ACSF3 (Malonate--CoA ligase ACSF3, mitochondrial), Bos taurus

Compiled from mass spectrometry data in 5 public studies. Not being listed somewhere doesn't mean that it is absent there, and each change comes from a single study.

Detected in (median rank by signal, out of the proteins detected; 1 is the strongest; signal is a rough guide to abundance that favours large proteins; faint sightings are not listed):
- kidney [no. 580 of 5200 (1 study)]
- arcuate nucleus [no. 1900 of 4300 (1 study)]
- anterior pituitary [no. 2000 of 3800 (1 study)]
- sperm [no. 1700 of 2500 (1 study)]

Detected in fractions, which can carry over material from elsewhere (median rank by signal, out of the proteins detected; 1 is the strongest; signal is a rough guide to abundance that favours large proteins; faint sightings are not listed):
- heart, mitochondria [no. 740 of 3500 (1 study)]